# Parp4 (Poly [ADP-ribose] polymerase), Rattus norvegicus

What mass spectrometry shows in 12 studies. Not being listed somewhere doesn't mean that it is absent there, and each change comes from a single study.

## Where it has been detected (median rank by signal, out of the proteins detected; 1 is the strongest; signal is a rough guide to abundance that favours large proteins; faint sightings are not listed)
  atrial cardiomyocytes  #1200 of 4400 (1 study)
  biotube graft  #880 of 1600 (1 study)
  cultured neuronal cells  #2600 of 6300 (1 study)
  cardiomyocytes  #2000 of 3000 (1 study)
  left atrium  #3100 of 5600 (1 study)
  neurointermediate lobe of pituitary  #3400 of 6800 (1 study)
  right atrium  #3300 of 5700 (1 study)
  submandibular gland  #3200 of 4700 (1 study)
  left ventricle  #3500 of 5400 (1 study)
  INS-1E cells  #5400 of 10000 (1 study)

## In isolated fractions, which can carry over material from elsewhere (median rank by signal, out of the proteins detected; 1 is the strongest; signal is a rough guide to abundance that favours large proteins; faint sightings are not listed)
  liver, microsomes  #1000 of 5400 (1 study)

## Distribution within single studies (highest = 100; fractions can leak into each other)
  fractions of INS-1E cells: cytoplasm 100, whole 46, nucleus 17

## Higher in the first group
  doxorubicin vs saline, in hearts of young Sprague-Dawley rats, males and females pooled: 1.7-fold (n=6)
  7-day myotubes vs undifferentiated myoblasts, in membrane-enriched fraction of rat L6 myoblast cell line differentiated into myotubes: 1.6-fold (n=3)

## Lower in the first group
  bile acid diet (1% w/w, 10 days) vs control diet, in colonic epithelial cells isolated from male Wistar Munich rats: 1.3-fold (n=5)

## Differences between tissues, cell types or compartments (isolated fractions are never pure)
  cardiac fibroblasts vs cardiomyocytes, in Rattus norvegicus: 2.2-fold lower (n=3)
  cytoplasm vs total lysate, in Rattus norvegicus INS-1E cells: 1.5-fold higher (n=3)
  right atrium vs right ventricle, in heart tissue of rats: 1.7-fold higher (n=3)